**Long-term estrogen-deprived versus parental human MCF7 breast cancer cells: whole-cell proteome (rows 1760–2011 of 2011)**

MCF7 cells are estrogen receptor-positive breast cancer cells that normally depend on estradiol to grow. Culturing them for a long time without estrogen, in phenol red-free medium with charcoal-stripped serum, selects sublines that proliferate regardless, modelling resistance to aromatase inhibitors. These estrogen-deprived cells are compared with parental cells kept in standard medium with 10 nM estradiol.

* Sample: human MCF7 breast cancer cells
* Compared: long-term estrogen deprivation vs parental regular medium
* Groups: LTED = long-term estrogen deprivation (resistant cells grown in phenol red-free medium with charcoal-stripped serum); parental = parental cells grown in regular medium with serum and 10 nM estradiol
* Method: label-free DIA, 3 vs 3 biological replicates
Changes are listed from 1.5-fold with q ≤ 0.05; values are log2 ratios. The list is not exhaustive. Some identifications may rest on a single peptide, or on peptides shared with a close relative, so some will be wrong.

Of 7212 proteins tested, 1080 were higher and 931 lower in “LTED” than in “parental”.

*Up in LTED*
* ERBB3, Receptor tyrosine-protein kinase erbB-3 [P21860]	+0.7, q=0.01
* CDC45, Cell division control protein 45 homolog [O75419]	+0.7, q=0.03
* UFL1, E3 UFM1-protein ligase 1 [O94874]	+0.7, q=0.0004
* DNMT3B, DNA (cytosine-5)-methyltransferase 3B [Q9UBC3]	+0.7, q=0.02
* PARL, Presenilin-associated rhomboid-like protein, mitochondrial [Q9H300]	+0.7, q=0.002
* UBE4B, Ubiquitin conjugation factor E4 B [O95155]	+0.7, q=0.002
* RPL26L1, Ribosomal protein uL24-like [Q9UNX3]	+0.7, q=0.002
* DYNC1LI1, Cytoplasmic dynein 1 light intermediate chain 1 [Q9Y6G9]	+0.7, q=0.0002
* FOXP1, Forkhead box protein P1 [A0A0B4J2F3]	+0.7, q=0.007
* STX12, Syntaxin-12 [Q86Y82]	+0.7, q=0.0007
* TSG101, Tumor susceptibility gene 101 protein [Q99816]	+0.7, q=0.0005
* PCYT1A, Choline-phosphate cytidylyltransferase A [P49585]	+0.7, q=0.001
* NADK2, NAD kinase 2, mitochondrial [Q4G0N4]	+0.7, q=0.0005
* SLC33A1, Acetyl-coenzyme A transporter 1 [O00400]	+0.7, q=0.002
* MAP2K1, Dual specificity mitogen-activated protein kinase kinase 1 [Q02750]	+0.7, q=0.0003
* PSMC3IP, Homologous-pairing protein 2 homolog [Q9P2W1]	+0.7, q=0.008
* GDPGP1, GDP-D-glucose phosphorylase 1 [Q6ZNW5]	+0.7, q=0.005
* CAPN7, Calpain-7 [Q9Y6W3]	+0.7, q=0.0004
* PRUNE1, Exopolyphosphatase PRUNE1 [Q86TP1]	+0.7, q=0.0009
* EXOC6B, Exocyst complex component 6B [Q9Y2D4]	+0.7, q=0.002
* WDR48, WD repeat-containing protein 48 [Q8TAF3]	+0.7, q=0.002
* RPL36AL, Ribosomal protein eL42-like [Q969Q0]	+0.7, q=0.02
* SLC16A3, Monocarboxylate transporter 4 [O15427]	+0.7, q=0.02
* PTPN9, Tyrosine-protein phosphatase non-receptor type 9 [P43378]	+0.7, q=0.001
* ARGLU1, Arginine and glutamate-rich protein 1 [Q9NWB6]	+0.7, q=0.005
* MICALL2, MICAL-like protein 2 [Q8IY33]	+0.7, q=0.003
* SMAP2, Stromal membrane-associated protein 2 [Q8WU79]	+0.7, q=0.0003
* GSR, Glutathione reductase, mitochondrial [P00390]	+0.7, q=0.001
* PNPLA8, Calcium-independent phospholipase A2-gamma [Q9NP80]	+0.7, q=0.05
* BCOR, BCL-6 corepressor [Q6W2J9]	+0.7, q=0.01
* CEP170B, Centrosomal protein of 170 kDa protein B [Q9Y4F5]	+0.7, q=0.01
* CYB5R3, NADH-cytochrome b5 reductase 3 [P00387]	+0.7, q=0.0007
* GAMT, Guanidinoacetate N-methyltransferase [Q14353]	+0.7, q=0.005
* RBCK1, RanBP-type and C3HC4-type zinc finger-containing protein 1 [Q9BYM8]	+0.7, q=0.008
* TUBGCP5, Gamma-tubulin complex component 5 [Q96RT8]	+0.7, q=0.03
* NUMA1, Nuclear mitotic apparatus protein 1 [A0A087WY61]	+0.7, q=0.02
* EBP, 3-beta-hydroxysteroid-Delta(8),Delta(7)-isomerase [Q15125]	+0.7, q=0.003
* LAMC1, Laminin subunit gamma-1 [P11047]	+0.7, q=0.01
* VASP, Vasodilator-stimulated phosphoprotein [P50552]	+0.7, q=0.0005
* ANXA3, Annexin A3 [P12429]	+0.7, q=0.002
* FIG4, Polyphosphoinositide phosphatase [Q92562]	+0.7, q=0.01
* TRIM4, E3 ubiquitin-protein ligase TRIM4 [Q9C037]	+0.7, q=0.003
* NXT2, NTF2-related export protein 2 [Q9NPJ8]	+0.7, q=0.02
* UAP1, UDP-N-acetylhexosamine pyrophosphorylase [Q16222]	+0.7, q=0.002
* TMEM223, Transmembrane protein 223 [A0PJW6]	+0.7, q=0.001
* SLC11A2, Natural resistance-associated macrophage protein 2 [P49281]	+0.7, q=0.001
* LONP1, Lon protease homolog, mitochondrial [K7EJE8]	+0.7, q=0.0005
* GRN, Progranulin [P28799]	+0.7, q=0.0009
* TMEM41B, Transmembrane protein 41B [Q5BJD5]	+0.7, q=0.005
* CST3, Cystatin-C [P01034]	+0.7, q=0.002
* TLE3, Transducin-like enhancer protein 3 [Q04726]	+0.7, q=0.0006
* RAB6A, Ras-related protein Rab-6A [P20340]	+0.7, q=0.0005
* HLCS, Biotin--protein ligase [P50747]	+0.7, q=0.008
* ADD3, Gamma-adducin [Q9UEY8]	+0.7, q=0.03
* EZR, Ezrin [P15311]	+0.7, q=0.0005
* RALBP1, RalA-binding protein 1 [Q15311]	+0.7, q=0.003
* MTARC1, Mitochondrial amidoxime-reducing component 1 [Q5VT66]	+0.7, q=0.01
* FOXO3, Forkhead box protein O3 [O43524]	+0.7, q=0.04
* PNPLA2, Patatin-like phospholipase domain-containing protein 2 [Q96AD5]	+0.7, q=0.03
* RABL3, Rab-like protein 3 [Q5HYI8]	+0.7, q=0.0002
* RFT1, Man(5)GlcNAc(2)-PP-dolichol translocation protein RFT1 [Q96AA3]	+0.7, q=0.0006
* LRATD2, Protein LRATD2 [Q96KN1]	+0.7, q=0.0007
* DTYMK, Thymidylate kinase [P23919]	+0.7, q=0.0003
* ACTMAP, Actin maturation protease [Q5BKX5]	+0.7, q=0.03
* CHN1, N-chimaerin [P15882]	+0.7, q=0.02
* GUK1, Guanylate kinase [B1ANH0]	+0.7, q=0.0006
* PASK, PAS domain-containing serine/threonine-protein kinase [Q96RG2]	+0.7, q=0.005
* ATP1B3, Sodium/potassium-transporting ATPase subunit beta-3 [P54709]	+0.7, q=0.0004
* DSTN, Destrin [P60981]	+0.7, q=0.002
* BUD31, Protein BUD31 homolog [P41223]	+0.7, q=0.006
* ZBTB2, Zinc finger and BTB domain-containing protein 2 [Q8N680]	+0.7, q=0.04
* ILK, Scaffold protein ILK [Q13418]	+0.7, q=0.0006
* IPO13, Importin-13 [O94829]	+0.7, q=0.004
* PPM1L, Protein phosphatase 1L [Q5SGD2]	+0.7, q=0.02
* RFC1, Replication factor C subunit 1 [P35251]	+0.7, q=0.0005
* NSFL1C, NSFL1 cofactor p47 [Q9UNZ2]	+0.7, q=0.02
* VPS28, Vacuolar protein sorting-associated protein 28 homolog [Q9UK41]	+0.7, q=0.0006
* THEM6, Protein THEM6 [Q8WUY1]	+0.7, q=0.002
* NAGK, N-acetyl-D-glucosamine kinase [Q9UJ70]	+0.7, q=0.0009
* CBS, Cystathionine beta-synthase [P35520]	+0.7, q=0.002
* C8orf82, UPF0598 protein C8orf82 [Q6P1X6]	+0.7, q=0.001
* ERGIC1, Endoplasmic reticulum-Golgi intermediate compartment protein 1 [Q969X5]	+0.7, q=0.001
* RDH11, Retinol dehydrogenase 11 [Q8TC12]	+0.7, q=0.001
* DYNC1H1, Cytoplasmic dynein 1 heavy chain 1 [Q14204]	+0.7, q=0.0005
* NKAP, NF-kappa-B-activating protein [Q8N5F7]	+0.7, q=0.007
* ZC3HAV1L, Zinc finger CCCH-type antiviral protein 1-like [Q96H79]	+0.7, q=0.0009
* AARS1, Alanine--tRNA ligase, cytoplasmic [P49588]	+0.7, q=0.01
* ARL6IP4, ADP-ribosylation factor-like protein 6-interacting protein 4 [Q66PJ3]	+0.6, q=0.004
* CYBC1, Cytochrome b-245 chaperone 1 [Q9BQA9]	+0.6, q=0.0006
* REEP5, Receptor expression-enhancing protein 5 [Q00765]	+0.6, q=0.002
* RAB4A, Ras-related protein Rab-4A [P20338]	+0.6, q=0.0004
* DTD2, D-aminoacyl-tRNA deacylase 2 [Q96FN9]	+0.6, q=0.0006
* PTPN12, Tyrosine-protein phosphatase non-receptor type 12 [Q05209]	+0.6, q=0.005
* SNX9, Sorting nexin-9 [Q9Y5X1]	+0.6, q=0.0007
* CES2, Cocaine esterase [O00748]	+0.6, q=0.04
* ZNF154, Zinc finger protein 154 [Q13106]	+0.6, q=0.04
* TMEM30A, Cell cycle control protein 50A [Q9NV96]	+0.6, q=0.002
* MON2, Protein MON2 homolog [Q7Z3U7]	+0.6, q=0.0004
* ARRB1, Beta-arrestin-1 [P49407]	+0.6, q=0.002
* USP24, Ubiquitin carboxyl-terminal hydrolase 24 [Q9UPU5]	+0.6, q=0.0006
* EIF4E3, Eukaryotic translation initiation factor 4E type 3 [Q8N5X7]	+0.6, q=0.009
* SNX33, Sorting nexin-33 [Q8WV41]	+0.6, q=0.009
* DDX19B, ATP-dependent RNA helicase DDX19B [Q9UMR2]	+0.6, q=0.05
* COL9A2, Collagen alpha-2(IX) chain [Q14055]	+0.6, q=0.04
* OTUD6B, Deubiquitinase OTUD6B [Q8N6M0]	+0.6, q=0.0007
* CCDC88C, Protein Daple [Q9P219]	+0.6, q=0.003
* A0A1W2PQD6, UDP-N-acetylglucosamine transporter	+0.6, q=0.001
* HSD17B7, 3-keto-steroid reductase/17-beta-hydroxysteroid dehydrogenase 7 [P56937]	+0.6, q=0.05
* SLC27A4, Long-chain fatty acid transport protein 4 [Q6P1M0]	+0.6, q=0.0005
* KRIT1, Krev interaction trapped protein 1 [O00522]	+0.6, q=0.02
* SCP2, Sterol carrier protein 2 [P22307]	+0.6, q=0.002
* ANAPC11, Anaphase-promoting complex subunit 11 [Q9NYG5]	+0.6, q=0.04
* SUMF2, Inactive C-alpha-formylglycine-generating enzyme 2 [Q8NBJ7]	+0.6, q=0.002
* ATL3, Atlastin-3 [Q6DD88]	+0.6, q=0.0009
* GSTZ1, Glutathione transferase zeta 1 (Maleylacetoacetate isomerase), isoform CRA_c [A0A0C4DFM0]	+0.6, q=0.001
* PI4K2A, Phosphatidylinositol 4-kinase type 2-alpha [Q9BTU6]	+0.6, q=0.0007
* STAU2, Double-stranded RNA-binding protein Staufen homolog 2 [Q9NUL3]	+0.6, q=0.0007
* NRDC, Nardilysin [O43847]	+0.6, q=0.002
* NKIRAS2, NF-kappa-B inhibitor-interacting Ras-like protein 2 [Q9NYR9]	+0.6, q=0.0006
* ACADSB, Short/branched chain specific acyl-CoA dehydrogenase, mitochondrial [P45954]	+0.6, q=0.001
* LAMTOR4, Ragulator complex protein LAMTOR4 [Q0VGL1]	+0.6, q=0.002
* ATP1A1, Sodium/potassium-transporting ATPase subunit alpha-1 [P05023]	+0.6, q=0.003
* ABCB10, ATP-binding cassette sub-family B member 10, mitochondrial [Q9NRK6]	+0.6, q=0.001
* NCEH1, Neutral cholesterol ester hydrolase 1 [Q6PIU2]	+0.6, q=0.004
* TLN2, Talin-2 [Q9Y4G6]	+0.6, q=0.0003
* INPP4A, Inositol polyphosphate-4-phosphatase type I A [Q96PE3]	+0.6, q=0.002
* CCDC93, Coiled-coil domain-containing protein 93 [Q567U6]	+0.6, q=0.0009
* FN3KRP, Ketosamine-3-kinase [Q9HA64]	+0.6, q=0.0003
* HDAC10, Polyamine deacetylase HDAC10 [Q969S8]	+0.6, q=0.01
* UNG, Uracil-DNA glycosylase [P13051]	+0.6, q=0.004
* C2orf76, UPF0538 protein C2orf76 [Q3KRA6]	+0.6, q=0.0005
* DNTTIP1, Deoxynucleotidyltransferase terminal-interacting protein 1 [Q9H147]	+0.6, q=0.0003
* MICOS10, MICOS complex subunit MIC10 [Q5TGZ0]	+0.6, q=0.002
* ECH1, Delta(3,5)-Delta(2,4)-dienoyl-CoA isomerase, mitochondrial [Q13011]	+0.6, q=0.002
* RBBP9, Serine hydrolase RBBP9 [O75884]	+0.6, q=0.001
* PLEKHS1, Pleckstrin homology domain-containing family S member 1 [Q5SXH7]	+0.6, q=0.01
* SIRT3, NAD-dependent protein deacetylase sirtuin-3, mitochondrial [Q9NTG7]	+0.6, q=0.006
* PANK4, 4'-phosphopantetheine phosphatase [Q9NVE7]	+0.6, q=0.0006
* SLC25A5, ADP/ATP translocase 2 [P05141]	+0.6, q=0.0008
* FAM162A, Protein FAM162A [Q96A26]	+0.6, q=0.004
* SYVN1, E3 ubiquitin-protein ligase synoviolin [Q86TM6]	+0.6, q=0.003
* COASY, Bifunctional coenzyme A synthase [Q13057]	+0.6, q=0.002
* GBE1, 1,4-alpha-glucan-branching enzyme [Q04446]	+0.6, q=0.002
* ERLIN2, Erlin-2 [O94905]	+0.6, q=0.005
* LARP7, La-related protein 7 [Q4G0J3]	+0.6, q=0.001
* MSRA, Mitochondrial peptide methionine sulfoxide reductase [Q9UJ68]	+0.6, q=0.0007
* ZFYVE26, Zinc finger FYVE domain-containing protein 26 [Q68DK2]	+0.6, q=0.03
* SLC6A9, Sodium- and chloride-dependent glycine transporter 1 [P48067]	+0.6, q=0.04
* TPM1, Tropomyosin alpha-1 chain [B7Z596]	+0.6, q=0.02
* PCK2, Phosphoenolpyruvate carboxykinase [GTP], mitochondrial [Q16822]	+0.6, q=0.02
* CTNNB1, Catenin beta-1 [P35222]	+0.6, q=0.006
* SEC22A, Vesicle-trafficking protein SEC22a [Q96IW7]	+0.6, q=0.0006
* PEX11G, Peroxisomal membrane protein 11C [Q96HA9]	+0.6, q=0.03
* EXOC3, Exocyst complex component 3 [O60645]	+0.6, q=0.001
* SBF1, Myotubularin-related protein 5 [O95248]	+0.6, q=0.007
* GGPS1, Geranylgeranyl pyrophosphate synthase [O95749]	+0.6, q=0.01
* TMCO1, Calcium load-activated calcium channel [Q9UM00]	+0.6, q=0.001
* MGMT, Methylated-DNA--protein-cysteine methyltransferase [P16455]	+0.6, q=0.001
* ATG2A, Autophagy-related protein 2 homolog A [Q2TAZ0]	+0.6, q=0.01
* SLC35A4, SLC35A4 upstream open reading frame protein [L0R6Q1]	+0.6, q=0.0008
* ARHGEF1, Rho guanine nucleotide exchange factor 1 [Q92888]	+0.6, q=0.0003
* NUDT14, Uridine diphosphate glucose pyrophosphatase NUDT14 [O95848]	+0.6, q=0.01
* TSPAN15, Tetraspanin-15 [O95858]	+0.6, q=0.009
* DPAGT1, UDP-N-acetylglucosamine--dolichyl-phosphate N-acetylglucosaminephosphotransferase [Q9H3H5]	+0.6, q=0.01
* CHPF, Chondroitin sulfate synthase 2 [Q8IZ52]	+0.6, q=0.009
* FMR1, Fragile X mental retardation 1, isoform CRA_e [G3V0J0]	+0.6, q=0.0008
* GLCE, D-glucuronyl C5-epimerase [O94923]	+0.6, q=0.003
* ACAA1, 3-ketoacyl-CoA thiolase, peroxisomal [P09110]	+0.6, q=0.0005
* NFKB2, Nuclear factor NF-kappa-B p100 subunit [Q00653]	+0.6, q=0.005
* SIGIRR, Single Ig IL-1-related receptor [Q6IA17]	+0.6, q=0.003
* PYCR1, Pyrroline-5-carboxylate reductase 1, mitochondrial [P32322]	+0.6, q=0.002
* TRPM4, Transient receptor potential cation channel subfamily M member 4 [Q8TD43]	+0.6, q=0.02
* POLE2, DNA polymerase epsilon subunit 2 [P56282]	+0.6, q=0.007
* KEAP1, Kelch-like ECH-associated protein 1 [Q14145]	+0.6, q=0.003
* ANK3, Ankyrin-3 [Q12955]	+0.6, q=0.002
* ZC2HC1A, Zinc finger C2HC domain-containing protein 1A [Q96GY0]	+0.6, q=0.01
* FHIP2A, FHF complex subunit HOOK interacting protein 2A [Q5W0V3]	+0.6, q=0.001
* BDH1, D-beta-hydroxybutyrate dehydrogenase, mitochondrial [Q02338]	+0.6, q=0.0006
* ACAP2, Arf-GAP with coiled-coil, ANK repeat and PH domain-containing protein 2 [Q15057]	+0.6, q=0.001
* EXOC2, Exocyst complex component 2 [Q96KP1]	+0.6, q=0.003
* EXOC4, Exocyst complex component 4 [Q96A65]	+0.6, q=0.003
* ROMO1, Reactive oxygen species modulator 1 [P60602]	+0.6, q=0.006
* ARHGAP32, Rho GTPase-activating protein 32 [A7KAX9]	+0.6, q=0.009
* CZIB, CXXC motif containing zinc binding protein [Q9NWV4]	+0.6, q=0.008
* VRK3, Serine/threonine-protein kinase VRK3 [Q8IV63]	+0.6, q=0.006
* TMEM50B, Transmembrane protein 50B [P56557]	+0.6, q=0.004
* BLOC1S6, Biogenesis of lysosome-related organelles complex 1 subunit 6 [Q9UL45]	+0.6, q=0.007
* LRRC57, Leucine-rich repeat-containing protein 57 [Q8N9N7]	+0.6, q=0.001
* AIFM1, Apoptosis-inducing factor 1, mitochondrial [O95831]	+0.6, q=0.002
* ARHGEF16, Rho guanine nucleotide exchange factor 16 [Q5VV41]	+0.6, q=0.0007
* MSH3, DNA mismatch repair protein Msh3 [P20585]	+0.6, q=0.002
* DOCK6, Dedicator of cytokinesis protein 6 [Q96HP0]	+0.6, q=0.008
* ARHGDIA, Rho GDP-dissociation inhibitor 1 [P52565]	+0.6, q=0.0005
* POGLUT3, Protein O-glucosyltransferase 3 [Q7Z4H8]	+0.6, q=0.006
* CD55, Complement decay-accelerating factor [P08174]	+0.6, q=0.006
* TRMT12, tRNA wybutosine-synthesizing protein 2 homolog [Q53H54]	+0.6, q=0.01
* DDR1, Epithelial discoidin domain-containing receptor 1 [Q08345]	+0.6, q=0.02
* TTPAL, Alpha-tocopherol transfer protein-like [Q9BTX7]	+0.6, q=0.006
* EXOC6, Exocyst complex component 6 [Q8TAG9]	+0.6, q=0.002
* EXOC8, Exocyst complex component 8 [Q8IYI6]	+0.6, q=0.003

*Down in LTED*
* NARS2, Asparaginyl-tRNA synthetase [Q96I59]	-0.6, q=0.003
* WBP11, WW domain-binding protein 11 [Q9Y2W2]	-0.6, q=0.001
* UQCRC1, Cytochrome b-c1 complex subunit 1, mitochondrial [P31930]	-0.6, q=0.001
* AHCYL1, S-adenosylhomocysteine hydrolase-like protein 1 [O43865]	-0.6, q=0.0005
* POLR3B, DNA-directed RNA polymerase III subunit RPC2 [Q9NW08]	-0.6, q=0.002
* MAP4K3, Mitogen-activated protein kinase kinase kinase kinase 3 [Q8IVH8]	-0.6, q=0.003
* LRRC59, Leucine-rich repeat-containing protein 59 [Q96AG4]	-0.6, q=0.0005
* KLHDC4, Kelch domain-containing protein 4 [Q8TBB5]	-0.6, q=0.001
* RBM4, RNA-binding protein 4 [Q9BWF3]	-0.6, q=0.03
* NDST1, Bifunctional heparan sulfate N-deacetylase/N-sulfotransferase 1 [P52848]	-0.6, q=0.04
* ACAA2, 3-ketoacyl-CoA thiolase, mitochondrial [P42765]	-0.6, q=0.0005
* CHORDC1, Cysteine and histidine-rich domain-containing protein 1 [Q9UHD1]	-0.6, q=0.0003
* TRAPPC6A, Trafficking protein particle complex subunit 6A [O75865]	-0.6, q=0.003
* CLPB, Mitochondrial disaggregase [Q9H078]	-0.6, q=0.0005
* SNRPA1, U2 small nuclear ribonucleoprotein A' [P09661]	-0.6, q=0.01
* GTF2F1, General transcription factor IIF subunit 1 [P35269]	-0.6, q=0.006
* GGA1, ADP-ribosylation factor-binding protein GGA1 [Q9UJY5]	-0.6, q=0.0006
* STIM1, Stromal interaction molecule 1 [Q13586]	-0.6, q=0.02
* CBR4, 3-oxoacyl-[acyl-carrier-protein] reductase [Q8N4T8]	-0.6, q=0.002
* BUD23, 18S rRNA (guanine-N(7))-methyltransferase [O43709]	-0.6, q=0.002
* MED8, Mediator of RNA polymerase II transcription subunit 8 [Q96G25]	-0.6, q=0.03
* LAD1, Ladinin-1 [O00515]	-0.6, q=0.0006
* HINT1, Adenosine 5'-monophosphoramidase HINT1 [P49773]	-0.6, q=0.009
* URB1, Nucleolar pre-ribosomal-associated protein 1 [O60287]	-0.6, q=0.005
* MEST, Mesoderm-specific transcript homolog protein [Q5EB52]	-0.6, q=0.02
* FXR2, RNA-binding protein FXR2 [P51116]	-0.6, q=0.0007
* HIGD2A, HIG1 domain family member 2A, mitochondrial [Q9BW72]	-0.6, q=0.04
* RBM28, RNA-binding protein 28 [Q9NW13]	-0.6, q=0.05
* MRPL51, Large ribosomal subunit protein mL51 [Q4U2R6]	-0.6, q=0.002
* OVCA2, Esterase OVCA2 [Q8WZ82]	-0.6, q=0.001
* IPO11, Importin-11 [Q9UI26]	-0.6, q=0.004
* MRPL41, Large ribosomal subunit protein mL41 [Q8IXM3]	-0.6, q=0.0005
* DDX28, Probable ATP-dependent RNA helicase DDX28 [Q9NUL7]	-0.6, q=0.001
* HADHB, Trifunctional enzyme subunit beta, mitochondrial [P55084]	-0.6, q=0.001
* PRCP, Lysosomal Pro-X carboxypeptidase [P42785]	-0.6, q=0.02
* ERGIC3, Endoplasmic reticulum-Golgi intermediate compartment protein 3 [Q9Y282]	-0.6, q=0.0006
* NECTIN4, Nectin-4 [Q96NY8]	-0.6, q=0.004
* PSME4, Proteasome activator complex subunit 4 [Q14997]	-0.6, q=0.002
* KIF20A, Kinesin-like protein KIF20A [O95235]	-0.6, q=0.004
* MRPS34, Small ribosomal subunit protein mS34 [P82930]	-0.6, q=0.0005
* GALNT4, Polypeptide N-acetylgalactosaminyltransferase 4 [Q8N4A0]	-0.6, q=0.05
* SCO1, Protein SCO1 homolog, mitochondrial [O75880]	-0.6, q=0.0007
* MEMO1, Protein MEMO1 [Q9Y316]	-0.6, q=0.0004
* UQCC3, Ubiquinol-cytochrome-c reductase complex assembly factor 3 [Q6UW78]	-0.6, q=0.003
* MRPL20, Large ribosomal subunit protein bL20m [Q9BYC9]	-0.6, q=0.001
* PLA2G15, Lysosomal phospholipase A and acyltransferase [Q8NCC3]	-0.6, q=0.02
* GUSB, Beta-glucuronidase [P08236]	-0.6, q=0.004
* OGFR, Opioid growth factor receptor [Q9NZT2]	-0.6, q=0.002
* SMG6, Telomerase-binding protein EST1A [Q86US8]	-0.6, q=0.004
* CRNKL1, Crooked neck-like protein 1 [Q9BZJ0]	-0.6, q=0.002
* DNASE2, Deoxyribonuclease-2-alpha [O00115]	-0.6, q=0.002
* CHCHD7, Coiled-coil-helix-coiled-coil-helix domain-containing protein 7 [Q9BUK0]	-0.6, q=0.004